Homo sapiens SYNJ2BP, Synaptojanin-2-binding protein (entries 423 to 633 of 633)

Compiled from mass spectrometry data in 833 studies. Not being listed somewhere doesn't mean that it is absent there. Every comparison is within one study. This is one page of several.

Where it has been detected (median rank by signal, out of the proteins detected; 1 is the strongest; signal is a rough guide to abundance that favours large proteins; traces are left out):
- BT-549 cells	rank 3700 of 7000 (1 study)
- Huh7 xenograft tumor (Homo sapiens with Mus musculus)	rank 2900 of 4400 (1 study)
- iPSC-derived neural cells	rank 4000 of 8300 (1 study)
- SK-BR-3 cells	rank 3300 of 5600 (3 studies, 2100 to 3800)
- LUHMES cells	rank 3000 of 4700 (2 studies, 2300 to 3700)
- SK-MEL-239 cells	rank 3000 of 4700 (1 study)
- foreskin fibroblasts	rank 3000 of 4800 (1 study)
- HUVEC-CS cells	rank 3400 of 5900 (1 study)
- peripheral blood leukocytes	rank 2800 of 4100 (1 study)
- SK-N-SH cells (Homo sapiens with Severe acute respiratory syndrome coronavirus 2)	rank 3000 of 4600 (1 study)
- Kasumi-1 cells	rank 3000 of 4500 (1 study)
- RS4;11 cells	rank 3400 of 5800 (1 study)
- bone marrow plasma cells	rank 3400 of 5900 (1 study)
- HEK293T cells (Homo sapiens with Severe acute respiratory syndrome coronavirus 2)	rank 3200 of 5200 (1 study)
- bronchial epithelial cells	rank 3300 of 5500 (1 study)
- SET-2 cells	rank 3400 of 5900 (1 study)
- skull	rank 3200 of 5100 (1 study)
- HPAC cells	rank 3500 of 6100 (1 study)
- tonsil	rank 3200 of 5000 (1 study)
- melanoma	rank 3100 of 4800 (1 study)
- organotypic epidermis	rank 3700 of 6700 (1 study)
- AsPC-1 cells	rank 3700 of 6700 (1 study)
- HaCaT cells (Homo sapiens with Human alphaherpesvirus 1)	rank 3500 of 5800 (1 study)
- HK-2 cells (Homo sapiens with Severe acute respiratory syndrome coronavirus 2)	rank 3000 of 4300 (1 study)
- iPSC-derived cardioids	rank 3100 of 4600 (1 study)
- luminal progenitor cells	rank 3500 of 5800 (1 study)
- THP-1 cells	rank 3400 of 5400 (4 studies, 2600 to 4200)
- iPSC-derived astrocytes	rank 3900 of 6800 (4 studies, 1500 to 4600)
- gingival fibroblasts (Homo sapiens with Human alphaherpesvirus 1)	rank 3400 of 5200 (1 study)
- BT40 cells	rank 3200 of 4600 (1 study)
- cortical organoids	rank 3300 of 4900 (1 study)
- KG-1a cells	rank 3600 of 6000 (1 study)
- anterior lens capsule	rank 3500 of 5500 (1 study)
- MOLT-4 cells	rank 3700 of 6100 (1 study)
- HEL cells	rank 3500 of 5500 (1 study)
- naive T cells	rank 3500 of 5400 (1 study)
- NCI-H1568 cells	rank 4000 of 7200 (1 study)
- Panc 10.05 cells	rank 3500 of 5500 (1 study)
- iPSC-derived neurons	rank 4000 of 6900 (3 studies, 3300 to 4100)
- IGROV1 cells	rank 3500 of 5200 (1 study)
- metastatic pancreatic ductal adenocarcinoma tumor	rank 4000 of 7000 (1 study)
- valve interstitial cells	rank 4200 of 7600 (1 study)
- skin	rank 3600 of 5400 (1 study)
- pleura	rank 3600 of 5500 (1 study)
- Ramos cells	rank 4000 of 6700 (2 studies, 3900 to 4100)
- HFFF-TERT fibroblasts (Homo sapiens with human cytomegalovirus)	rank 4200 of 7300 (1 study)
- MDA-MB-231-LM2 cells	rank 3700 of 5600 (1 study)
- low-grade serous ovarian carcinoma cell lines	rank 3700 of 5500 (1 study)
- mesangial cells	rank 4100 of 6800 (1 study)
- Flp-In 293 cells	rank 4400 of 7700 (1 study)
- TIG-3 cells	rank 4200 of 6700 (1 study)
- MV4-11 cells	rank 4400 of 7400 (1 study)
- A-498 cells	rank 4400 of 7400 (1 study)
- SD-1 cells	rank 3900 of 5700 (1 study)
- pelvis bone marrow	rank 3800 of 5500 (1 study)
- NCI-H660 cells	rank 5000 of 9500 (1 study)
- Mono-Mac-6 cells	rank 4000 of 6000 (1 study)
- K562 cells	rank 4400 of 7400 (4 studies, 3400 to 5200)
- MM.1S cells	rank 4300 of 6400 (4 studies, 3700 to 5500)
- iPSC-derived retinal pigment epithelium	rank 4600 of 7600 (1 study)
- mesenchymal stem cells	rank 4300 of 6300 (1 study)
- fibroblasts (Homo sapiens with Murine respirovirus)	rank 4600 of 7300 (1 study)
- fibroblasts (Homo sapiens with Human betaherpesvirus 5)	rank 4600 of 6900 (1 study)
- HFFF2 cells (Homo sapiens with Human betaherpesvirus 5)	rank 4600 of 6800 (1 study)
- HFFF2 cells	rank 4700 of 6700 (1 study)
- COR-L24 cells	rank 5300 of 8500 (1 study)
- HFFF-TERT fibroblasts (Homo sapiens with Human betaherpesvirus 5)	rank 5200 of 7800 (1 study)
- OPM-2 cells	rank 5500 of 8100 (1 study)

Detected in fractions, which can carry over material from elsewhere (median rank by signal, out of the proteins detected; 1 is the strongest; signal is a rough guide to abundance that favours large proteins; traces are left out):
- NCI-H358 tumoroids, extracellular matrix extract	rank 170 of 2500 (1 study)
- U2OS cells, mitochondria-enriched membranes	rank 250 of 3900 (1 study)
- SK-N-AS cells, plasma membrane	rank 360 of 4400 (1 study)
- pancreatic ductal adenocarcinoma cells, secretome	rank 330 of 3100 (1 study)
- MCF7 cells, membrane and organelle fraction	rank 360 of 1800 (1 study)
- HCT116 cells, mitochondria	rank 450 of 2700 (1 study)
- neuroblastoma xenograft, plasma membrane	rank 590 of 4300 (1 study)
- SH-SY5Y cells, mitochondria	rank 500 of 3000 (1 study)
- lung adenocarcinoma cell lines, membranes	rank 490 of 2200 (1 study)
- HEK293F cells, microsomes	rank 620 of 3500 (1 study)
- HEK293T cells, mitochondria	rank 590 of 2700 (2 studies, 390 to 790)
- glomerulus, cellular fraction	rank 540 of 2300 (1 study)
- kidney tubulointerstitium, cellular fraction	rank 510 of 2000 (1 study)
- SH-SY5Y cells, plasma membrane	rank 770 of 4600 (1 study)
- SK-N-BE(2)-C cells, plasma membrane	rank 800 of 4900 (1 study)
- A549 cells, early endosomes (Homo sapiens with Influenza A virus)	rank 990 of 7400 (1 study)
- IMR-90 cells, soluble fraction	rank 990 of 7100 (1 study)
- HAP1 cells, mitochondria	rank 630 of 2700 (1 study)
- HEK293 cells, mitochondria	rank 920 of 5600 (4 studies, 530 to 1400)
- NB-EBC1 cells, plasma membrane	rank 900 of 5000 (1 study)
- U2OS cells, mitochondria	rank 620 of 2100 (1 study)
- A549 cells, late endosomes (Homo sapiens with Influenza A virus)	rank 1200 of 7200 (1 study)
- P493-6 cells, membranes	rank 710 of 2700 (1 study)
- NCI-H358 cells in decellularized lung scaffold, extracellular matrix extract (Homo sapiens with Rattus norvegicus)	rank 750 of 3000 (1 study)
- Caco-2 cells, membranes	rank 730 of 2600 (1 study)
- NLF cells, plasma membrane	rank 940 of 4300 (1 study)
- umbilical vein endothelial cells, mitochondria	rank 810 of 2900 (1 study)
- glioblastoma cells, mitochondria-associated membranes	rank 1400 of 7500 (1 study)
- PC-3 cells, membranes	rank 1100 of 4600 (1 study)
- RPE1 cells, chromatin	rank 1200 of 4600 (1 study)
- liver, low-speed pellet	rank 1000 of 3600 (1 study)
- cerebral cortex, microvessels	rank 1400 of 6100 (1 study)

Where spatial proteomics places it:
- mitochondrion	Flp-In 293 cells, MRC-5 cells, fibroblasts, U2OS cells, liver, THP-1 cells, iPSC-CMs, A549 cells

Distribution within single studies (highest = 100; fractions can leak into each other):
- autonomic ganglia cancer cell lines 100, prostate cancer cell lines 83, upper aerodigestive tract cancer cell lines 81, central nervous system cancer cell lines 63, down to haematopoietic and lymphoid cancer cell lines 20
- HCC1419 cells 100, MCF7 cells 66, T47D cells 63, BT-20 cells 54, down to MDA-MB-157 cells 40
- hepatocytes 100, hepatic stellate cells 22, liver sinusoidal endothelial cells 15, Kupffer cells 11
- SU.86.86 cells 100, KYSE-270 cells 100, TT cells 65, COR-L24 cells 12
- Caco-2 cells membranes 100, PNT2 cells membranes 69, SK-BR-3 cells membranes 32
- SK-N-AS cells 100, CAL-33 cells 38, HEK293T cells 36, Jurkat cells 12
- SNU-182 cells 100, HepG2 cells 98, PLC/PRF/5 cells 89, PH5CH hepatocytes 82, down to Hep3B cells 31
- A431 cells 100, NCI-H1975 cells 67, NCI-H2030 cells 55, MCF7 cells 54, down to K562 cells 5
- PANC-1 cells 100, SW1990 cells 72, HPAC cells 41, AsPC-1 cells 39, down to MIA PaCa-2 cells 23
- SNU-182 cells 100, HepG2 cells 98, PLC/PRF/5 cells 89, PH5CH cells 81, down to Hep3B cells 31
- NIH:OVCAR-3 cells 100, JHOC-5 cells 68, CaOV3 cells 58, SK-OV-3 cells 55, down to ES-2 cells 32
- MOLM-16 cells 100, K562 cells 28, NOMO-1 cells 20
- fractions of MDA-MB-231 cells: blebbisomes 100, motile vesicles 62, large extracellular vesicles 28, small extracellular vesicles 3

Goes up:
- migrasomes purified from human 786-O renal carcinoma cells; ITM2B knockdown vs control: 1.6x (n=3)
- human A549 lung adenocarcinoma cells pre-treated with interferon alpha; RTCB knockout vs non-targeting control, both pre-treated with interferon alpha: 2x (n=4)
- primary B cells isolated from human peripheral blood and cultured; EBV infection (4 days) vs uninfected: 1.7x (n=3)
- primary B cells isolated from human peripheral blood and cultured; EBV infection (7 days) vs uninfected: 2x (n=3)
- primary B cells isolated from human peripheral blood and cultured; EBV infection (14 days) vs uninfected: 2x (n=3)
- primary B cells isolated from human peripheral blood and cultured; EBV infection (28 days) vs uninfected: 1.9x (n=3)
- human bone marrow-derived mesenchymal stromal cells expanded in culture; adipogenic differentiation (14 days) vs undifferentiated: 2.1x (n=5)
- human neocortex-derived neuroepithelial stem cell cultures; 60 days of differentiation vs undifferentiated stem cells: 1.5x (n=3)
- human neocortex-derived neuroepithelial stem cell cultures; 90 days of differentiation vs undifferentiated stem cells: 1.6x (n=3)
- human neocortex-derived neuroepithelial stem cell cultures; 120 days of differentiation vs undifferentiated stem cells: 2.1x (n=2)
- esophageal biopsies from humans; Barrett's esophagus vs normal esophagus: 2.4x (n=5)
- human HEK293 cells; MVO26630 (AEP inhibitor, 24 h) vs untreated: 1.8x (n=3)
- human HEK293T cells; chronic heat stress 39 °C for 4 days vs 37 °C, wild type: 1.9x (n=3)
- human HEK293T cells; chronic heat stress 39 °C for 4 days vs 37 °C, Hsp90α knockout: 1.6x (n=3)
- human HEK293T cells; chronic heat stress 39 °C for 4 days vs 37 °C, Hsp90β knockout: 1.7x (n=3)
- human embryonic stem cell-derived skeletal muscle myotubes (GENEA016 line) differentiated in culture; testosterone, follistatin and myokine cocktail combined vs untreated: 2.2x (n=3)
- human embryonic stem cell-derived skeletal muscle myotubes (GENEA016 line) differentiated in culture; follistatin vs untreated: 1.8x (n=3)
- human HFF-1 foreskin fibroblasts; HCMV infection (72 h) vs mock, in wild-type cells: 1.5x (n=4)
- human HFF-1 foreskin fibroblasts; HCMV infection (48 h) vs mock, in ZAP knockout cells: 1.6x (n=4)
- human HT-1080 fibrosarcoma cells; miR-940 overexpression vs control pre-miR transfection: 1.9x (n=4)
- human HT29 colorectal cancer cells; PHD2 and GSTP1 double knockout vs control: 1.6x (n=3)
- human iPSC-derived NGN2-induced glial-free excitatory neurons (igNeurons) differentiated from iPSCs; day 40 neurons vs undifferentiated iPSCs: 2.2x (n=3)
- human iPSC-derived cardiomyocytes; day 60 vs day 5 of maturation, wild type: 5.6x (n=3)
- human induced pluripotent stem cells differentiated into keratinocytes in culture; day 17 of differentiation vs day 0: 1.6x (n=5)
- human NGN3-inducible iPSC-derived neurons (NGN3m line) differentiated in culture; day 5 vs day 0 of doxycycline-induced NGN3 differentiation: 2.1x (n=3)
- human Ff-I01 iPSCs differentiated into hepatocyte-like cells in 2D culture; day 4 of differentiation vs day 0 iPSCs: 1.6x (n=2)
- human Ff-I01 iPSCs differentiated into hepatocyte-like cells in 2D culture; day 7 of differentiation vs day 0 iPSCs: 1.8x (n=3)
- human Ff-I01 iPSCs differentiated into hepatocyte-like cells in 2D culture; day 9 of differentiation vs day 0 iPSCs: 1.7x (n=3)
- human Ff-I01 iPSCs differentiated into hepatocyte-like cells in 2D culture; day 11 of differentiation vs day 0 iPSCs: 1.8x (n=3); this study has 3 more such comparisons
- human jejunal enteroids derived from adult stem cells; apical-out suspension culture vs Matrigel culture, both in differentiation medium for 6 days: 1.7x (n=4)
- immortalized human KM155C25 skeletal muscle satellite cells; differentiation day 2 (48 h) vs proliferating myoblasts (day -1): 1.4x (n=3)
- immortalized human KM155C25 skeletal muscle satellite cells; differentiation day 3 (72 h) vs proliferating myoblasts (day -1): 1.5x (n=3)
- human LNCaP prostate cancer cells vs human RWPE-1 benign prostate epithelial cells; LNCaP prostate cancer cells vs benign RWPE-1 cells, both in MEM: 1.6x (n=3)
- monocyte-derived myeloid cells from healthy human blood donors vs monocytes from healthy human blood donors; M1 macrophages vs monocytes: 1.9x (n=3)
- human MCF7 breast cancer cells; STARD7 shRNA knockdown vs control shRNA: 2.2x (n=3)
- human MCF7 breast cancer cells; long-term estrogen-deprived (LTED) vs parental, both serum-starved and unstimulated: 1.6x (n=3)
- WHO grade I meningioma tumour tissue from patients; formalin-fixed paraffin-embedded vs fresh frozen preservation: 4.2x (n=8)
- monocyte-derived myeloid cells from healthy human blood donors; CAF-induced MDSC vs immature dendritic cells: 1.8x (n=3)
- human PANC-1 pancreatic cancer cells; RMC-7977 (168 h) vs DMSO: 1.6x (n=3)
- human pancreatic ductal adenocarcinoma cells; sotorasib (3 days) vs DMSO: 1.6x (n=3)
- human PaTu-8902 pancreatic cancer cells; 500 nM brequinar (7 days) vs DMSO: 1.4x (n=3)
- human PaTu-8988T pancreatic cancer cells; 5 uM brequinar (24 h) vs DMSO: 1.3x (n=3)
- human PC3 prostate cancer cells vs human RWPE-1 benign prostate epithelial cells; PC3 prostate cancer cells vs benign RWPE-1 cells, both in MEM: 3.8x (n=3)
- human SH-SY5Y neuroblastoma cells; retinoic acid in 10% FBS for 6 days vs undifferentiated: 3.8x (n=3)
- human SH-SY5Y neuroblastoma cells; retinoic acid then retinoic acid plus TPA in 10% FBS for 6 days vs undifferentiated: 2.2x (n=3)
- human SH-SY5Y neuroblastoma cells; retinoic acid then retinoic acid plus TPA in 3% FBS for 6 days vs undifferentiated: 2.8x (n=3)
- human SH-SY5Y neuroblastoma cells; differentiation for 10 days vs undifferentiated, wild type: 2.7x (n=3)
- full-thickness skin biopsies from leg wounds of healthy older adults; 2 days after wounding vs 1 day after wounding: 2.2x (n=14)
- full-thickness skin biopsies from leg wounds of healthy older adults; 7 days after wounding vs 1 day after wounding: 1.7x (n=14)
- formalin-fixed paraffin-embedded soft tissue sarcoma tumours from patients; leiomyosarcoma vs undifferentiated pleomorphic sarcoma: 1.8x (n=10)
- PMA-differentiated human THP-1 macrophages vs human THP-1 cells; PMA-differentiated M0 macrophages vs undifferentiated THP-1 monocytes: 2.6x (n=3)
- human naive pluripotent stem cells differentiated in 2D culture toward trophectoderm; 2% DMSO vs N2B27 medium without DMSO: 2.2x
- human U251 glioblastoma cells under continuous temozolomide treatment; temozolomide for 6 days vs untreated: 1.7x (n=5)
- human U251 glioblastoma cells under continuous temozolomide treatment; temozolomide for 10 days vs untreated: 1.7x (n=5)
- human UM-Chor1 chordoma cells expressing Cas9; TBXT-inhibiting DARPin D4 vs control DARPin E3_5, both with IGFBP3 knockout: 1.8x (n=3)
- human WaGa Merkel cell carcinoma cells; TA shRNA knockdown vs no knockdown, both with doxycycline for 9 days: 1.8x (n=3)

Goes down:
- human acute myeloid leukaemia cells; TGS1 knockdown vs control shRNA: 2.2x (n=3)
- human cerebral organoids derived from stem cells; day 25 vs day 0 of differentiation: 1.4x (n=4)
- human cerebral organoids derived from stem cells; day 43 vs day 0 of differentiation: 1.6x (n=4)
- human cerebral organoids derived from stem cells; day 70 vs day 0 of differentiation: 2.3x (n=4)
- human cerebral organoids derived from stem cells; day 120 vs day 0 of differentiation: 2.3x (n=4)
- human HEK293 cells grown on glucose medium; Orf9b expression vs mock, in TOM70 knockdown cells: quantified only in TOM70 KD mock (n=4)
- CD34-positive hematopoietic stem cells from mobilized peripheral blood of healthy donors, expanded in vitro; 14 days on 2D polystyrene vs day 0: 1.5x (n=4)
- CD34-positive hematopoietic stem cells from mobilized peripheral blood of healthy donors, expanded in vitro; 14 days on 3D PDMS scaffolds vs day 0: 1.6x (n=4)
- immature hepatocytes (day 16 of differentiation) derived from human embryonic stem cells; HNF4A DNA-binding domain deletion vs wild type, at day 16: 1.7x (n=4)
- human KOLF2.1J iPSCs differentiated into neurons in culture; day 3 of neuronal differentiation vs undifferentiated iPSCs: 2.2x (n=5)
- human KOLF2.1J iPSCs differentiated into neurons in culture; day 10 of neuronal differentiation vs undifferentiated iPSCs: 2.9x (n=5)
- human KOLF2.1J iPSCs differentiated into neurons in culture; day 14 of neuronal differentiation vs undifferentiated iPSCs: 1.9x (n=5)
- human KOLF2.1J iPSCs differentiated into neurons in culture; day 21 of neuronal differentiation vs undifferentiated iPSCs: 2.7x (n=5)
- liver tissue from patients with hepatocellular carcinoma; hepatocellular carcinoma tumor vs adjacent non-tumor tissue: 1.9x (n=124)
- formalin-fixed paraffin-embedded liver tissue from patients with hepatocellular carcinoma; lymphocyte-rich hepatocellular carcinoma vs adjacent normal tissue: 2x (n=13)
- human MDA-MB-231 triple-negative breast cancer cells; radioresistant vs parental (radiosensitive): 4.5x (n=3)
- human NCI-H510 small cell lung cancer cells with doxycycline-inducible ONECUT2; ONECUT2 induction with doxycycline vs uninduced: 1.7x (n=4)
- formalin-fixed paraffin-embedded pancreas tissue from people; pancreatic ductal adenocarcinoma vs normal: 1.8x (n=9)
- laser-microdissected cells from formalin-fixed prostate tissue of a patient with signet ring cell carcinoma; signet ring carcinoma cells vs non-cancerous epithelial cells: 1.8x (n=3)
- human SKBR3 cells; 10-fold excess cysteine vs complete medium (24 h): 1.6x (n=3)
- sonicate fluid from arthroplasty components removed at revision surgery from people; periprosthetic joint infection vs non-infectious arthroplasty failure: 2x (n=24)
- tissue-engineered human veins; reconditioning with whole blood vs decellularized: 1.5x (n=15)

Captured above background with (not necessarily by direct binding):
- anti-FLAG pull-downs from human BT-16 atypical teratoid rhabdoid tumor cells; 3xFLAG-AMBRA1 pull-down vs 3xFLAG alone, both with pevonedistat: 2.4x (n=5)
- anti-HA pull-downs from human glioblastoma cells; CD47 pull-down vs control vector: quantified only in CD47 full length (n=3)
- anti-FLAG pull-downs from human Flp-In T-REx HEK293 cells inducibly expressing V5-FLAG-tagged GCase or empty vector; wild-type GCase pull-down vs empty vector control: 6.8x (n=2)
- anti-FLAG pull-downs from human Flp-In T-REx HEK293 cells inducibly expressing V5-FLAG-tagged GCase or empty vector; E326K GCase pull-down vs empty vector control: 6.6x (n=2)
- anti-FLAG pull-downs from human Flp-In T-REx HEK293 cells inducibly expressing V5-FLAG-tagged GCase or empty vector; L444P GCase pull-down vs empty vector control: 5.1x (n=2)
- anti-FLAG pull-downs of mitochondria from human HEK293 Flp-In T-REx cells; FLAG-TOM20 pull-down vs control pull-down: 6.6x (n=4)
- streptavidin pull-downs of biotinylated proteins from human HEK293T cells; APEX2-HspB2 with equimolar HspB3 vs APEX2-NLS control: 3.8x (n=2)
- anti-FLAG pull-downs from mitochondria of human HEK293T cells; TOMM22-FLAG pull-down vs empty vector pull-down: 5.9x (n=4)
- anti-FLAG pull-downs from mitochondria of human HEK293T cells; TOMM22-FLAG pull-down vs empty vector pull-down, both after tBu-PhoX crosslinking: 22x (n=5)
- anti-His pull-downs from human HEK293T Flp-In T-REx cells after DSP cross-linking and digitonin lysis; AFG3L2-His pull-down vs cells without His-tagged bait: 3.3x (n=4)
- anti-His pull-downs from human HEK293T Flp-In T-REx cells after DSP cross-linking and digitonin lysis; AFG3L2 E408Q-His pull-down vs cells without His-tagged bait: 3.1x (n=4)

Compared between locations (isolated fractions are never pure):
- cortical brain tissue of healthy adult humans; isolated cerebral vessels vs bulk cortical tissue: 2x higher (n=4)
- Homo sapiens; HCT116 vs HCT15 cells, both with BSA vehicle: 1.7x lower (n=6)
- Homo sapiens; hepatic stellate cells vs hepatocytes: 4.4x lower (n=3)
- Homo sapiens; KURAMOCHI vs NIHOVCAR3 cells: 2x lower (n=6)
- Homo sapiens; liver sinusoidal endothelial cells vs hepatocytes: 6.5x lower (n=3)
- extracellular vesicles from human MDA-MB-231 breast cancer cells; MoVes vs small EVs: 22x higher (n=3)
- Homo sapiens; hSYN1::dTomato+ neurons vs SOX2::EGFP+ progenitors at day 40: 1.5x lower (n=3)

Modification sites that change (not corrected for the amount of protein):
- S21 phosphorylation (P57105): human ML-1 cells; 10% serum (10 min) vs untreated: 1.7x lower (n=4)